## Uncharacterized protein (LOC107049953), Gallus gallus [A0A3Q2TV01]

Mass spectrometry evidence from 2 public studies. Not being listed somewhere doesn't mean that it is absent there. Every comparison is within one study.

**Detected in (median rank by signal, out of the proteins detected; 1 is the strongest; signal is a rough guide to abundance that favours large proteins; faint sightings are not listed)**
  brain: no. 2800 of 6300 (1 study)

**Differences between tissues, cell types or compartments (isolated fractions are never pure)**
  Gallus gallus embryo cells; migrasomes (collagen) vs cell body: 2.3-fold higher (n=3)
  Gallus gallus embryo cells; migrasomes (trypsin) vs cell body: 1.9-fold higher (n=2)